Cdc73L, AT02754p in Drosophila melanogaster

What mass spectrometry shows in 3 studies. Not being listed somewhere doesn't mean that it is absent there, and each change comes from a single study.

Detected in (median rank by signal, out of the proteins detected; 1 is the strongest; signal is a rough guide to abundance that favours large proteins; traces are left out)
testis  no. 1500 of 5700 (1 study)
prepupa  no. 4200 of 6900 (1 study)

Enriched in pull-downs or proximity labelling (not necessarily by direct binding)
Ctr9L pull-down vs GFP control [anti-FLAG pull-downs from whole adult Drosophila melanogaster flies expressing tagged tPAF subunits vs anti-FLAG pull-downs from whole adult Drosophila melanogaster flies expressing 3xFLAG-3xV5-GFP-NLS]: quantified only in Ctr9L (n=5)
Paf1L pull-down vs GFP control [anti-FLAG pull-downs from whole adult Drosophila melanogaster flies expressing tagged tPAF subunits vs anti-FLAG pull-downs from whole adult Drosophila melanogaster flies expressing 3xFLAG-3xV5-GFP-NLS]: quantified only in Paf1L (n=3)